== Caenorhabditis elegans sip-1 (Stress-induced protein 1) ==

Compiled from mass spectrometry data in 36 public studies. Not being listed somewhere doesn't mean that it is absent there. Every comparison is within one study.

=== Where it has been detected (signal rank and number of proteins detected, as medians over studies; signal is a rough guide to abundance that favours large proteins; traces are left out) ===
- embryo [#5 of 1900 (1 study)]
- whole worm [#16 of 1400 (1 study)]
- germline [#25 of 720 (1 study)]
- gravid adult [#55 of 3400 (1 study)]
- whole organism [#110 of 4100 (6 studies, 8 to 180)]
- whole body [#210 of 4900 (10 studies, middle half 120 to 220)]
- whole animal [#220 of 4700 (4 studies, 180 to 560)]
- gonad [#170 of 2500 (1 study)]
- dauer larva [#240 of 3100 (1 study)]
- adult worm [#240 of 2100 (1 study)]
- larva [#400 of 3300 (1 study)]
- young adult [#520 of 4900 (3 studies, 430 to 560)]
- intestine [#530 of 2100 (1 study)]
- L4 larva [#1200 of 3800 (2 studies, 800 to 1500)]

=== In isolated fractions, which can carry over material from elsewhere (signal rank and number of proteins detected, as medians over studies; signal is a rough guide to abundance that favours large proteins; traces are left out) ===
- whole animal, insoluble fraction [#36 of 3900 (1 study)]
- whole animal, polysomes [#72 of 2900 (1 study)]
- whole-animal lysate, soluble fraction [#110 of 4000 (1 study)]
- whole-animal lysate, insoluble fraction [#110 of 2700 (1 study)]

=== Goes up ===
- adult day 10 vs adult day 1 — single whole adult Caenorhabditis elegans worms — 10x (n=10)
- adult day 5 vs adult day 1 — single whole adult Caenorhabditis elegans worms — 8.1x (n=11)
- day 5 vs day 1 of adulthood, wild type — whole adult C. elegans worms — 2.6x (n=4)
- day 15 vs day 1 of adulthood, wild type — whole adult C. elegans worms — 2.4x (n=4)
- daf-2(e1370) vs wild type, both at day 15 of adulthood — whole adult C. elegans worms — 1.5x (n=4)
- tif-1A RNAi vs control RNAi at adult day 12 — whole adult Caenorhabditis elegans worms fed E. coli HT115 — 1.5x (n=5)
- adult day 12 vs adult day 2, both control RNAi — whole adult Caenorhabditis elegans worms fed E. coli HT115 — 2x (n=5)
- cisplatin (300 ug/ml, 6 h) vs untreated — 1-day-old adult Caenorhabditis elegans wild-type worms — 2.3x (n=4)
- cisplatin (300 ug/ml, 6 h) vs untreated, in sek-1 mutants — 1-day-old adult Caenorhabditis elegans sek-1 mutant worms — 2x (n=4)

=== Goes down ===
- tent-5(tm3504) mutant vs wild type — whole L4 larvae of Caenorhabditis elegans — 1.6x (n=8)
- L3 larvae (exiting dauer) vs dauer larvae — whole daf-2(e1370) mutant Caenorhabditis elegans larvae — 1.8x (n=3)

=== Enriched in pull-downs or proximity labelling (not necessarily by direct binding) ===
- TEBP-2::GFP IP vs untagged N2 IP — anti-GFP immunoprecipitates from extracts of Caenorhabditis elegans embryos — 2.1x (n=4, technical repeats)
- MEG-1::GFP pull-down vs untagged N2 control — anti-GFP pull-downs from embryos of Caenorhabditis elegans — 2.1x (n=2)
- Sip1 pull-down vs pre-immune serum control, at 20 °C — antiserum co-immunoprecipitations from lysate of mixed-stage Caenorhabditis elegans worms — 100x (n=3)
- Sip1 pull-down vs pre-immune serum control, at 37 °C — antiserum co-immunoprecipitations from lysate of mixed-stage Caenorhabditis elegans worms — 22x (n=3)
- SUTU-7::TurboID pull-down vs rab-3 promoter TurboID control pull-down — streptavidin pull-downs from whole-worm lysates of Caenorhabditis elegans — 11x (n=3)
- TEBP-1::3xFLAG IP vs untagged N2 IP — anti-FLAG immunoprecipitates from extracts of young adult Caenorhabditis elegans — 2.3x (n=4, technical repeats)

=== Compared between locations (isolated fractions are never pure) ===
- gonad vs intestine, single-worm tissue — Caenorhabditis elegans — 5.5x higher (n=6)
- gonad vs intestine, tissue pooled from five worms — Caenorhabditis elegans — 3.4x higher (n=4)
- gonad vs intestine — Caenorhabditis elegans — 9.6x higher (n=3)